Title: mltC Membrane-bound lytic murein transglycosylase C in Escherichia coli

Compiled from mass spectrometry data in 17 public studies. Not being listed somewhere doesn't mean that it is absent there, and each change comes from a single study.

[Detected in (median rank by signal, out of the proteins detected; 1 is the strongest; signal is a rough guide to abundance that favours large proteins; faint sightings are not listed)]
- cultured cells  no. 1400 of 2300 (11 studies, middle half 1100 to 1500)
- biofilm  no. 1700 of 2500 (1 study)

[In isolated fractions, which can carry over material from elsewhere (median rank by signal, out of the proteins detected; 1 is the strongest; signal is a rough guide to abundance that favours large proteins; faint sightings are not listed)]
- cultured cells, membrane vesicles  no. 140 of 1500 (1 study)
- cultured cells, membrane vesicles, gradient fraction 10  no. 130 of 1100 (1 study)
- cultured cells, membrane vesicles, gradient fraction 8  no. 220 of 2000 (1 study)
- cultured cells, membrane vesicles, gradient fraction 11  no. 290 of 1900 (1 study)
- cultured cells, membrane vesicles, gradient fraction 7  no. 310 of 2000 (1 study)
- cultured cells, membranes  no. 420 of 2000 (1 study)
- cultured cells, membrane vesicles, gradient fraction 6  no. 440 of 2000 (1 study)

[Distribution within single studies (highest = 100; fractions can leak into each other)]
- fractions of cultured cells: membrane vesicles 100, membrane vesicles, gradient fraction 10 89, membrane vesicles, gradient fraction 8 85, membrane vesicles, gradient fraction 11 61, down to membrane vesicles, gradient fraction 2 9

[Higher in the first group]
- early stationary phase vs exponential phase, in Escherichia coli K-12 DH5α cells grown in M9LB medium: 1.7× (n=3)

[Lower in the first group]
- glucose plus casamino acids vs glucose only, strain LY177, in Escherichia coli cells grown in M9 minimal medium: 1.5× (n=3)
- tolC ybjP double deletion vs wild type, exponential phase, in Escherichia coli BW25113 cells grown in Mueller Hinton broth, exponential phase: 2× (n=3)
- tolC ybjP double deletion vs wild type, stationary phase, in Escherichia coli BW25113 cells grown in Mueller Hinton broth, stationary phase: 1.6× (n=3)

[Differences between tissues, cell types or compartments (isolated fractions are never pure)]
- Tris/SDS-soluble fraction vs Tris-soluble fraction, in Escherichia coli K-12 MG1655 cells grown in LB to early stationary phase: quantified only in SDS-soluble (n=3)
- outer membrane vesicles vs parent whole bacteria, in Escherichia coli cultured cells: quantified only in OMVs (n=3)